Proteome of the lower dentate gyrus in sham-operated mouse hippocampus [1-394 of 3157]

The lower (bottom) part of the dentate gyrus was laser-microdissected from hippocampal sections of sham-operated mice. These animals are the uninjured controls for a controlled cortical impact model of traumatic brain injury. This deeper part of the dentate gyrus lies further from the cortical impact site than the other sampled subregions.

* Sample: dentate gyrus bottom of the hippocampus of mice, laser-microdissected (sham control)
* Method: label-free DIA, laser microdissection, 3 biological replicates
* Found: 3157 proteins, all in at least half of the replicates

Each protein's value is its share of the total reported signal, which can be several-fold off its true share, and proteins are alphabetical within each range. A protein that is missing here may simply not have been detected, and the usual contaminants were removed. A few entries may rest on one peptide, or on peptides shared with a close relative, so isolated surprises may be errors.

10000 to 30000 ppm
* Actg1 – Actin, cytoplasmic 2 [P63260]
* Atp1a2 – Sodium/potassium-transporting ATPase subunit alpha-2 [Q6PIE5]
* Atp5f1a – ATP synthase F(1) complex subunit alpha, mitochondrial [Q03265]
* H2ac4/H2ac6/H2ac7/… – Histone H2A type 1-B [C0HKE1]
* H2bc7/H2bc14/H2bc3/… – Histone H2B type 1-F/J/L [P10853]
* H4c1 – Histone H4 [P62806]
* Tuba1a – Tubulin alpha-1A chain [P68369]

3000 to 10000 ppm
* Aco2 – Aconitate hydratase, mitochondrial [Q99KI0]
* Aldoa – Fructose-bisphosphate aldolase A [P05064]
* Atp1a3 – Sodium/potassium-transporting ATPase subunit alpha-3 [Q6PIC6]
* Atp5f1b – ATP synthase F(1) complex catalytic subunit beta, mitochondrial [P56480]
* Atp6v1a – V-type proton ATPase catalytic subunit A [P50516]
* Ckb – Creatine kinase B-type [Q04447]
* Ckmt1 – Creatine kinase U-type, mitochondrial [P30275]
* Cltc – Clathrin heavy chain 1 [Q68FD5]
* Crmp1 – Dihydropyrimidinase-related protein 1 [P97427]
* Dnm1 – Dynamin-1 [P39053]
* Dpysl2 – Dihydropyrimidinase-related protein 2 [O08553]
* Eef1a1 – Elongation factor 1-alpha 1 [P10126]
* Eno2 – Gamma-enolase [P17183]
* Gapdh – Glyceraldehyde-3-phosphate dehydrogenase [P16858]
* Glul – Glutamine synthetase [P15105]
* Gnao1 – Guanine nucleotide-binding protein G(o) subunit alpha [P18872]
* Gnb2 – Guanine nucleotide-binding protein G(I)/G(S)/G(T) subunit beta-2 [P62880]
* Got1 – Aspartate aminotransferase, cytoplasmic [P05201]
* Got2 – Aspartate aminotransferase, mitochondrial [P05202]
* Gpm6a – Neuronal membrane glycoprotein M6-a [P35802]
* Gstm7 – Glutathione S-transferase Mu 7 [Q80W21]
* Hk1 – Hexokinase-1 [P17710]
* Hsp90ab1 – Heat shock protein HSP 90-beta [P11499]
* Hspa8 – Heat shock cognate 71 kDa protein [P63017]
* Hspe1 – 10 kDa heat shock protein, mitochondrial [Q64433]
* Ldha – L-lactate dehydrogenase A chain [P06151]
* Mdh1 – Malate dehydrogenase, cytoplasmic [P14152]
* Mdh2 – Malate dehydrogenase, mitochondrial [P08249]
* Mtco2 – Cytochrome c oxidase subunit 2 [P00405]
* Nsf – Vesicle-fusing ATPase [P46460]
* Pkm – Pyruvate kinase PKM [P52480]
* Ppia – Peptidyl-prolyl cis-trans isomerase A [P17742]
* Ppp3ca – Protein phosphatase 3 catalytic subunit alpha [P63328]
* Slc25a5 – ADP/ATP translocase 2 [P51881]
* Sod1 – Superoxide dismutase [Cu-Zn] [P08228]
* Stxbp1 – Syntaxin-binding protein 1 [O08599]
* Thy1 – Thy-1 membrane glycoprotein [P01831]
* Tpi1 – Triosephosphate isomerase [P17751]
* Tuba4a – Tubulin alpha-4A chain [P68368]
* Tubb2a – Tubulin beta-2A chain [Q7TMM9]
* Tubb4b – Tubulin beta-4B chain [P68372]
* Uqcrc1 – Cytochrome b-c1 complex subunit 1, mitochondrial [Q9CZ13]
* Ywhag – 14-3-3 protein gamma [P61982]
* Ywhaz – 14-3-3 protein zeta/delta [P63101]

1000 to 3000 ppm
* Actr3 – Actin-related protein 3 [Q99JY9]
* Aldoc – Fructose-bisphosphate aldolase C [P05063]
* Amph – Amphiphysin [Q7TQF7]
* Ap2a1 – AP-2 complex subunit alpha-1 [P17426]
* Ap2a2 – AP-2 complex subunit alpha-2 [P17427]
* Ap2b1 – AP-2 complex subunit beta [Q9DBG3]
* Ap2m1 – AP-2 complex subunit mu [P84091]
* Ap2s1 – AP-2 complex subunit sigma [P62743]
* Arf3/Arf1 – ADP-ribosylation factor 3 [P61205]
* Arf5 – ADP-ribosylation factor 5 [P84084]
* Arpc1a – Actin-related protein 2/3 complex subunit 1A [Q9R0Q6]
* Arpc3 – Actin-related protein 2/3 complex subunit 3 [Q9JM76]
* Arpc4 – Actin-related protein 2/3 complex subunit 4 [P59999]
* Arpc5 – Actin-related protein 2/3 complex subunit 5 [Q9CPW4]
* Atp1a1 – Sodium/potassium-transporting ATPase subunit alpha-1 [Q8VDN2]
* Atp1b1 – Sodium/potassium-transporting ATPase subunit beta-1 [P14094]
* Atp2a2 – Sarcoplasmic/endoplasmic reticulum calcium ATPase 2 [O55143]
* Atp2b2 – Plasma membrane calcium-transporting ATPase 2 [Q9R0K7]
* Atp5f1c – ATP synthase F(1) complex subunit gamma, mitochondrial [Q91VR2]
* Atp5f1e – ATP synthase F(1) complex subunit epsilon, mitochondrial [P56382]
* Atp5me – ATP synthase F(0) complex subunit e, mitochondrial [Q06185]
* Atp5pb – ATP synthase peripheral stalk subunit b, mitochondrial [Q9CQQ7]
* Atp5pd – ATP synthase peripheral stalk subunit d, mitochondrial [Q9DCX2]
* Atp5po – ATP synthase peripheral stalk subunit OSCP, mitochondrial [Q9DB20]
* Atp6v0a1 – V-type proton ATPase 116 kDa subunit a 1 [Q9Z1G4]
* Atp6v0d1 – V-type proton ATPase subunit d 1 [P51863]
* Atp6v1b2 – V-type proton ATPase subunit B, brain isoform [P62814]
* Atp6v1e1 – V-type proton ATPase subunit E 1 [P50518]
* Basp1 – Brain acid soluble protein 1 [Q91XV3]
* Bcan – Brevican core protein [Q61361]
* Ca2 – Carbonic anhydrase 2 [P00920]
* Cadm2 – Cell adhesion molecule 2 [Q8BLQ9]
* Calm1/Calm2/Calm3 – Calmodulin-1 [P0DP26]
* Camk2a – Calcium/calmodulin-dependent protein kinase type II subunit alpha [P11798]
* Camk2b – Calcium/calmodulin-dependent protein kinase type II subunit beta [P28652]
* Camkv – CaM kinase-like vesicle-associated protein [Q3UHL1]
* Capzb – F-actin-capping protein subunit beta [P47757]
* Cfl1 – Cofilin-1 [P18760]
* Cntn1 – Contactin-1 [P12960]
* Coro1a – Coronin-1A [O89053]
* Cox4i1 – Cytochrome c oxidase subunit 4 isoform 1, mitochondrial [P19783]
* Cox6b1 – Cytochrome c oxidase subunit 6B1 [P56391]
* Cox6c – Cytochrome c oxidase subunit 6C [Q9CPQ1]
* Cpne6 – Copine-6 [Q9Z140]
* Cs – Citrate synthase, mitochondrial [Q9CZU6]
* Cycs – Cytochrome c, somatic [P62897]
* Dlat – Dihydrolipoyllysine-residue acetyltransferase component of pyruvate dehydrogenase complex, mitochondrial [Q8BMF4]
* Dld – Dihydrolipoyl dehydrogenase, mitochondrial [O08749]
* Dlst – Dihydrolipoyllysine-residue succinyltransferase component of 2-oxoglutarate dehydrogenase complex, mitochondrial [Q9D2G2]
* Eno1 – Alpha-enolase [P17182]
* Fabp5 – Fatty acid-binding protein 5 [Q05816]
* Gfap – Glial fibrillary acidic protein [P03995]
* Glud1 – Glutamate dehydrogenase 1, mitochondrial [P26443]
* Gnb1 – Guanine nucleotide-binding protein G(I)/G(S)/G(T) subunit beta-1 [P62874]
* Gpi – Glucose-6-phosphate isomerase [P06745]
* H1-3 – Histone H1.3 [P43277]
* Hapln1 – Hyaluronan and proteoglycan link protein 1 [Q9QUP5]
* Hnrnpa2b1 – Heterogeneous nuclear ribonucleoproteins A2/B1 [O88569]
* Hnrnpa3 – Heterogeneous nuclear ribonucleoprotein A3 [Q8BG05]
* Hnrnpk – Heterogeneous nuclear ribonucleoprotein K [P61979]
* Hnrnpu – Heterogeneous nuclear ribonucleoprotein U [Q8VEK3]
* Hsp90aa1 – Heat shock protein HSP 90-alpha [P07901]
* Hspa5 – Endoplasmic reticulum chaperone BiP [P20029]
* Hspd1 – 60 kDa heat shock protein, mitochondrial [P63038]
* Icam5 – Intercellular adhesion molecule 5 [Q60625]
* Idh3a – Isocitrate dehydrogenase [NAD] subunit alpha, mitochondrial [Q9D6R2]
* Jup – Junction plakoglobin [Q02257]
* Macroh2a1 – Core histone macro-H2A.1 [Q9QZQ8]
* Map1a – Microtubule-associated protein 1A [Q9QYR6]
* Map2 – Microtubule-associated protein 2 [P20357]
* Mapk1 – Mitogen-activated protein kinase 1 [P63085]
* Mbp – Myelin basic protein [P04370]
* Nav1 – Neuron navigator 1 [Q8CH77]
* Ncam1 – Neural cell adhesion molecule 1 [P13595]
* Ncan – Neurocan core protein [P55066]
* Ncdn – Neurochondrin [Q9Z0E0]
* Ndufs1 – NADH-ubiquinone oxidoreductase 75 kDa subunit, mitochondrial [Q91VD9]
* Ndufs3 – NADH dehydrogenase [ubiquinone] iron-sulfur protein 3, mitochondrial [Q9DCT2]
* Ndufv1 – NADH dehydrogenase [ubiquinone] flavoprotein 1, mitochondrial [Q91YT0]
* Nipsnap1 – Protein NipSnap homolog 1 [O55125]
* Nme1 – Nucleoside diphosphate kinase A [P15532]
* Nrgn – Neurogranin [P60761]
* Ogdh – 2-oxoglutarate dehydrogenase complex component E1 [Q60597]
* Park7 – Parkinson disease protein 7 homolog [Q99LX0]
* Pdha1 – Pyruvate dehydrogenase E1 component subunit alpha, somatic form, mitochondrial [P35486]
* Pdhb – Pyruvate dehydrogenase E1 component subunit beta, mitochondrial [Q9D051]
* Pfkl – ATP-dependent 6-phosphofructokinase, liver type [P12382]
* Pfn2 – Profilin-2 [Q9JJV2]
* Pgk1 – Phosphoglycerate kinase 1 [P09411]
* Ppp2r1a – Serine/threonine-protein phosphatase 2A 65 kDa regulatory subunit A alpha isoform [Q76MZ3]
* Prdx1 – Peroxiredoxin-1 [P35700]
* Prdx2 – Peroxiredoxin-2 [Q61171]
* Prdx5 – Peroxiredoxin-5, mitochondrial [P99029]
* Prdx6 – Peroxiredoxin-6 [O08709]
* Ptprz1 – Receptor-type tyrosine-protein phosphatase zeta [B9EKR1]
* Pygm – Glycogen phosphorylase, muscle form [Q9WUB3]
* Rab11b – Ras-related protein Rab-11B [P46638]
* Rab3a – Ras-related protein Rab-3A [P63011]
* Rab3c – Ras-related protein Rab-3C [P62823]
* Rabl3 – Rab-like protein 3 [Q9D4V7]
* Rac1 – Ras-related C3 botulinum toxin substrate 1 [P63001]
* Ran – GTP-binding nuclear protein Ran [P62827]
* Rbmx – RNA-binding motif protein, X chromosome [Q9WV02]
* Rpl27a – Large ribosomal subunit protein uL15 [P14115]
* Rpl8 – Large ribosomal subunit protein uL2 [P62918]
* Rps13 – Small ribosomal subunit protein uS15 [P62301]
* Rps3 – Small ribosomal subunit protein uS3 [P62908]
* Rps4x – Small ribosomal subunit protein eS4 [P62702]
* Rps9 – Small ribosomal subunit protein uS4 [Q6ZWN5]
* Septin5 – Septin-5 [Q9Z2Q6]
* Sfpq – Splicing factor, proline- and glutamine-rich [Q8VIJ6]
* Sh3gl2 – Endophilin-A1 [Q62420]
* Slc1a2 – Excitatory amino acid transporter 2 [P43006]
* Slc25a12 – Electrogenic aspartate/glutamate antiporter SLC25A12, mitochondrial [Q8BH59]
* Slc25a22 – Mitochondrial glutamate carrier 1 [Q9D6M3]
* Slc25a4 – ADP/ATP translocase 1 [P48962]
* Slc3a2 – Amino acid transporter heavy chain SLC3A2 [P10852]
* Snap91 – Clathrin coat assembly protein AP180 [Q61548]
* Sncb – Beta-synuclein [Q91ZZ3]
* Sptan1 – Spectrin alpha chain, non-erythrocytic 1 [P16546]
* Sptbn1 – Spectrin beta chain, non-erythrocytic 1 [Q62261]
* Srsf1 – Serine/arginine-rich splicing factor 1 [Q6PDM2]
* Srsf2 – Serine/arginine-rich splicing factor 2 [Q62093]
* Srsf3 – Serine/arginine-rich splicing factor 3 [P84104]
* Stx1b – Syntaxin-1B [P61264]
* Sucla2 – Succinate--CoA ligase [ADP-forming] subunit beta, mitochondrial [Q9Z2I9]
* Syn1 – Synapsin-1 [O88935]
* Syngap1 – Ras/Rap GTPase-activating protein SynGAP [F6SEU4]
* Syp – Synaptophysin [Q62277]
* Syt1 – Synaptotagmin-1 [P46096]
* Tkt – Transketolase [P40142]
* Tmsb10 – Thymosin beta-10 [Q6ZWY8]
* Tnr – Tenascin-R [Q8BYI9]
* Tpm3 – Tropomyosin alpha-3 chain [P21107]
* Tubb3 – Tubulin beta-3 chain [Q9ERD7]
* Tubb5 – Tubulin beta-5 chain [P99024]
* Uba1 – Ubiquitin-like modifier-activating enzyme 1 [Q02053]
* Ubb/Ubc/Rps27a/… – Polyubiquitin-B [P0CG49]
* Ube2n – Ubiquitin-conjugating enzyme E2 N [P61089]
* Uchl1 – Ubiquitin carboxyl-terminal hydrolase isozyme L1 [Q9R0P9]
* Uqcrb – Cytochrome b-c1 complex subunit 7 [Q9D855]
* Uqcrc2 – Cytochrome b-c1 complex subunit 2, mitochondrial [Q9DB77]
* Uqcrfs1 – Cytochrome b-c1 complex subunit Rieske, mitochondrial [Q9CR68]
* Vamp2 – Vesicle-associated membrane protein 2 [P63044]
* Vcp – Transitional endoplasmic reticulum ATPase [Q01853]
* Vdac1 – Non-selective voltage-gated ion channel VDAC1 [Q60932]
* Vdac2 – Non-selective voltage-gated ion channel VDAC2 [Q60930]
* Wdr1 – WD repeat-containing protein 1 [O88342]
* Ywhae – 14-3-3 protein epsilon [P62259]
* Ywhah – 14-3-3 protein eta [P68510]
* Zc3h18 – Zinc finger CCCH domain-containing protein 18 [Q0P678]

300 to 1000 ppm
* Abat – 4-aminobutyrate aminotransferase, mitochondrial [P61922]
* Acat1 – Acetyl-CoA acetyltransferase, mitochondrial [Q8QZT1]
* Acot13 – Acyl-coenzyme A thioesterase 13 [Q9CQR4]
* Actr1b – Beta-centractin [Q8R5C5]
* Actr2 – Actin-related protein 2 [P61161]
* Add1 – Alpha-adducin [Q9QYC0]
* Add2 – Beta-adducin [Q9QYB8]
* Add3 – Gamma-adducin [Q9QYB5]
* Aftph – Aftiphilin [Q80WT5]
* Ahcyl2 – Putative adenosylhomocysteinase 3 [Q68FL4]
* Akr1b1 – Aldo-keto reductase family 1 member B1 [P45376]
* Anp32a – Acidic leucine-rich nuclear phosphoprotein 32 family member A [O35381]
* Anxa5 – Annexin A5 [P48036]
* Anxa6 – Annexin A6 [P14824]
* Ap1b1 – AP-1 complex subunit beta-1 [O35643]
* Arpc2 – Actin-related protein 2/3 complex subunit 2 [Q9CVB6]
* Arpc5l – Actin-related protein 2/3 complex subunit 5-like protein [Q9D898]
* Atp2b1 – Plasma membrane calcium-transporting ATPase 1 [G5E829]
* Atp5mk – ATP synthase F(0) complex subunit k, mitochondrial [Q78IK2]
* Atp5pf – ATP synthase peripheral stalk subunit F6, mitochondrial [P97450]
* Bsg – Basigin [P18572]
* Cacna2d1 – Voltage-dependent calcium channel subunit alpha-2/delta-1 [O08532]
* Cadps – Calcium-dependent secretion activator 1 [Q80TJ1]
* Calb1 – Calbindin [P12658]
* Calr – Calreticulin [P14211]
* Cand1 – Cullin-associated NEDD8-dissociated protein 1 [Q6ZQ38]
* Capza2 – F-actin-capping protein subunit alpha-2 [P47754]
* Cbr1 – Carbonyl reductase [NADPH] 1 [P48758]
* Cct5 – T-complex protein 1 subunit epsilon [P80316]
* Cct8 – T-complex protein 1 subunit theta [P42932]
* Clta – Clathrin light chain A [O08585]
* Cltb – Clathrin light chain B [Q6IRU5]
* Cntnap1 – Contactin-associated protein 1 [O54991]
* Cotl1 – Coactosin-like protein [Q9CQI6]
* Cox7a2 – Cytochrome c oxidase subunit 7A2, mitochondrial [P48771]
* Ctbp1 – C-terminal-binding protein 1 [O88712]
* Ctbp2 – C-terminal-binding protein 2 [P56546]
* Cyfip1 – Cytoplasmic FMR1-interacting protein 1 [Q7TMB8]
* Ddah1 – N(G),N(G)-dimethylarginine dimethylaminohydrolase 1 [Q9CWS0]
* Ddt – D-dopachrome decarboxylase [O35215]
* Ddx17 – Probable ATP-dependent RNA helicase DDX17 [Q501J6]
* Ddx39b – Spliceosome RNA helicase Ddx39b [Q9Z1N5]
* Dhx9 – ATP-dependent RNA helicase A [O70133]
* Dlg3 – Disks large homolog 3 [P70175]
* Dlg4 – Disks large homolog 4 [Q62108]
* Dnm1l – Dynamin-1-like protein [Q8K1M6]
* Dsp – Desmoplakin [E9Q557]
* Dync1h1 – Cytoplasmic dynein 1 heavy chain 1 [Q9JHU4]
* Eef2 – Elongation factor 2 [P58252]
* Eif4a1 – Eukaryotic initiation factor 4A-I [P60843]
* Elavl1 – ELAV-like protein 1 [P70372]
* Epb41l1 – Band 4.1-like protein 1 [Q9Z2H5]
* Fabp3 – Fatty acid-binding protein, heart [P11404]
* Fh – Fumarate hydratase, mitochondrial [P97807]
* Fscn1 – Fascin [Q61553]
* Fth1 – Ferritin heavy chain [P09528]
* Fus – RNA-binding protein FUS [P56959]
* Fxyd7 – FXYD domain-containing ion transport regulator 7 [P59648]
* Gda – Guanine deaminase [Q9R111]
* Gdi2 – Rab GDP dissociation inhibitor beta [Q61598]
* Glo1 – Lactoylglutathione lyase [Q9CPU0]
* Gpd1 – Glycerol-3-phosphate dehydrogenase [NAD(+)], cytoplasmic [P13707]
* Gpd2 – Glycerol-3-phosphate dehydrogenase, mitochondrial [Q64521]
* Gria2 – Glutamate receptor 2 [P23819]
* Grin1 – Glutamate receptor ionotropic, NMDA 1 [P35438]
* Gstm1 – Glutathione S-transferase Mu 1 [P10649]
* H1-4 – Histone H1.4 [P43274]
* H2az1/H2az2 – Histone H2A.Z [P0C0S6]
* Hnrnpc – Heterogeneous nuclear ribonucleoproteins C1/C2 [Q9Z204]
* Hnrnpdl – Heterogeneous nuclear ribonucleoprotein D-like [Q9Z130]
* Hnrnph1 – Heterogeneous nuclear ribonucleoprotein H [O35737]
* Hnrnpl – Heterogeneous nuclear ribonucleoprotein L [Q8R081]
* Hpca – Neuron-specific calcium-binding protein hippocalcin [P84075]
* Hspa12a – Heat shock 70 kDa protein 12A [Q8K0U4]
* Hspa9 – Stress-70 protein, mitochondrial [P38647]
* Immt – MICOS complex subunit Mic60 [Q8CAQ8]
* Impa1 – Inositol monophosphatase 1 [O55023]
* Ina – Alpha-internexin [P46660]
* Iqsec2 – IQ motif and SEC7 domain-containing protein 2 [Q5DU25]
* Kbtbd11 – Kelch repeat and BTB domain-containing protein 11 [Q8BNW9]
* Khsrp – Far upstream element-binding protein 2 [Q3U0V1]
* Kmt2a – Histone-lysine N-methyltransferase 2A [P55200]
* Ldhb – L-lactate dehydrogenase B chain [P16125]
* Lin7a – Protein lin-7 homolog A [Q8JZS0]
* Lin7c – Protein lin-7 homolog C [O88952]
* Lmnb1 – Lamin-B1 [P14733]
* Lsamp – Limbic system-associated membrane protein [Q8BLK3]
* Map1b – Microtubule-associated protein 1B [P14873]
* Map6 – Microtubule-associated protein 6 [Q7TSJ2]
* Matr3 – Matrin-3 [Q8K310]
* Mtch2 – Mitochondrial carrier homolog 2 [Q791V5]
* Myef2 – Myelin expression factor 2 [Q8C854]
* Nckap1 – Nck-associated protein 1 [P28660]
* Ncl – Nucleolin [P09405]
* Ndrg2 – Protein NDRG2 [Q9QYG0]
* Ndufa10 – NADH dehydrogenase [ubiquinone] 1 alpha subcomplex subunit 10, mitochondrial [Q99LC3]
* Ndufa13 – NADH dehydrogenase [ubiquinone] 1 alpha subcomplex subunit 13 [Q9ERS2]
* Ndufa9 – NADH dehydrogenase [ubiquinone] 1 alpha subcomplex subunit 9, mitochondrial [Q9DC69]
* Ndufb11 – NADH dehydrogenase [ubiquinone] 1 beta subcomplex subunit 11, mitochondrial [O09111]
* Ndufb3 – NADH dehydrogenase [ubiquinone] 1 beta subcomplex subunit 3 [Q9CQZ6]
* Ndufc2 – NADH dehydrogenase [ubiquinone] 1 subunit C2 [Q9CQ54]
* Ndufs2 – NADH dehydrogenase [ubiquinone] iron-sulfur protein 2, mitochondrial [Q91WD5]
* Nefl – Neurofilament light polypeptide [P08551]
* Negr1 – Neuronal growth regulator 1 [Q80Z24]
* Nfasc – Neurofascin [Q810U3]
* Npepps – Puromycin-sensitive aminopeptidase [Q11011]
* Nudt10/Nudt11 – Diphosphoinositol polyphosphate phosphohydrolase 3-alpha [P0C027]
* Nup62 – Nuclear pore glycoprotein p62 [Q63850]
* Ola1 – Obg-like ATPase 1 [Q9CZ30]
* Omg – Oligodendrocyte-myelin glycoprotein [Q63912]
* Otub1 – Ubiquitin thioesterase OTUB1 [Q7TQI3]
* Pacsin1 – Protein kinase C and casein kinase substrate in neurons protein 1 [Q61644]
* Palm – Paralemmin-1 [Q9Z0P4]
* Pcbp1 – Poly(rC)-binding protein 1 [P60335]
* Pcbp2 – Poly(rC)-binding protein 2 [Q61990]
* Pcp4 – Calmodulin regulator protein PCP4 [P63054]
* Pdhx – Pyruvate dehydrogenase protein X component, mitochondrial [Q8BKZ9]
* Pdia3 – Protein disulfide-isomerase A3 [P27773]
* Pdxp – Chronophin [P60487]
* Pebp1 – Phosphatidylethanolamine-binding protein 1 [P70296]
* Pfkm – ATP-dependent 6-phosphofructokinase, muscle type [P47857]
* Pgam1 – Phosphoglycerate mutase 1 [Q9DBJ1]
* Pgm1 – Phosphoglucomutase-1 [Q9D0F9]
* Pgm2l1 – Glucose 1,6-bisphosphate synthase [Q8CAA7]
* Pgrmc1 – Membrane-associated progesterone receptor component 1 [O55022]
* Phb1 – Prohibitin 1 [P67778]
* Phb2 – Prohibitin-2 [O35129]
* Phgdh – D-3-phosphoglycerate dehydrogenase [Q61753]
* Plcb1 – 1-phosphatidylinositol 4,5-bisphosphate phosphodiesterase beta-1 [Q9Z1B3]
* Plcl1 – Inactive phospholipase C-like protein 1 [Q3USB7]
* Plp1 – Myelin proteolipid protein [P60202]
* Ppp2cb – Serine/threonine-protein phosphatase 2A catalytic subunit beta isoform [P62715]
* Prdx3 – Thioredoxin-dependent peroxide reductase, mitochondrial [P20108]
* Prkacb – cAMP-dependent protein kinase catalytic subunit beta [P68181]
* Psap – Prosaposin [Q61207]
* Psma1 – Proteasome subunit alpha type-1 [Q9R1P4]
* Psmb2 – Proteasome subunit beta type-2 [Q9R1P3]
* Ptms – Parathymosin [Q9D0J8]
* Pygb – Glycogen phosphorylase, brain form [Q8CI94]
* Rab5a – Ras-related protein Rab-5A [Q9CQD1]
* Rab6b – Ras-related protein Rab-6B [P61294]
* Rab7a – Ras-related protein Rab-7a [P51150]
* Rap1a – Ras-related protein Rap-1A [P62835]
* Rap2a – Ras-related protein Rap-2a [Q80ZJ1]
* Rbmxl1 – RNA binding motif protein, X-linked-like-1 [Q91VM5]
* Rpl13 – Large ribosomal subunit protein eL13 [P47963]
* Rpl15 – Large ribosomal subunit protein eL15 [Q9CZM2]
* Rpl18 – Large ribosomal subunit protein eL18 [P35980]
* Rpl36 – Large ribosomal subunit protein eL36 [P47964]
* Rpl6 – Large ribosomal subunit protein eL6 [P47911]
* Rpl7 – Large ribosomal subunit protein uL30 [P14148]
* Rpl9 – Large ribosomal subunit protein uL6 [P51410]
* Rps10 – Small ribosomal subunit protein eS10 [P63325]
* Rps16 – Small ribosomal subunit protein uS9 [P14131]
* Rps18 – Small ribosomal subunit protein uS13 [P62270]
* Rpsa – Small ribosomal subunit protein uS2 [P14206]
* Samm50 – Sorting and assembly machinery component 50 homolog [Q8BGH2]
* Sdha – Succinate dehydrogenase [ubiquinone] flavoprotein subunit, mitochondrial [Q8K2B3]
* Sdhb – Succinate dehydrogenase [ubiquinone] iron-sulfur subunit, mitochondrial [Q9CQA3]
* Septin7 – Septin-7 [O55131]
* Setx – Probable helicase senataxin [A2AKX3]
* Sfxn3 – Sideroflexin-3 [Q91V61]
* Sh3bgrl3 – SH3 domain-binding glutamic acid-rich-like protein 3 [Q91VW3]
* Slc17a7 – Vesicular glutamate transporter 1 [Q3TXX4]
* Slc25a3 – Solute carrier family 25 member 3 [Q8VEM8]
* Snap25 – Synaptosomal-associated protein 25 [P60879]
* Snrpb/Snrpn – Small nuclear ribonucleoprotein-associated protein B [P27048]
* Sod2 – Superoxide dismutase [Mn], mitochondrial [P09671]
* Srsf4 – Serine/arginine-rich splicing factor 4 [Q8VE97]
* Srsf7 – Serine/arginine-rich splicing factor 7 [Q8BL97]
* Stip1 – Stress-induced-phosphoprotein 1 [Q60864]
* Suclg1 – Succinate--CoA ligase [ADP/GDP-forming] subunit alpha, mitochondrial [Q9WUM5]
* Sv2a – Synaptic vesicle glycoprotein 2A [Q9JIS5]
* Syn2 – Synapsin-2 [Q64332]
* Syncrip – Heterogeneous nuclear ribonucleoprotein Q [Q7TMK9]
* Syngr1 – Synaptogyrin-1 [O55100]
* Syngr3 – Synaptogyrin-3 [Q8R191]
* Synj1 – Synaptojanin-1 [Q8CHC4]
* Syt5 – Synaptotagmin-5 [Q9R0N5]
* Tagln3 – Transgelin-3 [Q9R1Q8]
* Tcp1 – T-complex protein 1 subunit alpha [P11983]
* Tubb2b – Tubulin beta-2B chain [Q9CWF2]
* Tufm – Elongation factor Tu, mitochondrial [Q8BFR5]
* Txn – Thioredoxin [P10639]
* Ube2v1 – Ubiquitin-conjugating enzyme E2 variant 1 [Q9CZY3]
* Uqcrq – Cytochrome b-c1 complex subunit 8 [Q9CQ69]
* Vim – Vimentin [P20152]
* Vps35 – Vacuolar protein sorting-associated protein 35 [Q9EQH3]
* Vsnl1 – Visinin-like protein 1 [P62761]
* Wasf1 – Actin-binding protein WASF1 [Q8R5H6]
* Ywhab – 14-3-3 protein beta/alpha [Q9CQV8]
* Ywhaq – 14-3-3 protein theta [P68254]

Core histones are among the most abundant proteins here, which fits the densely packed nuclei of the granule cell layer. Below them come neural markers such as the alpha-3 Na+/K+-ATPase, gamma-enolase and dynamin-1, along with glycolytic and mitochondrial enzymes.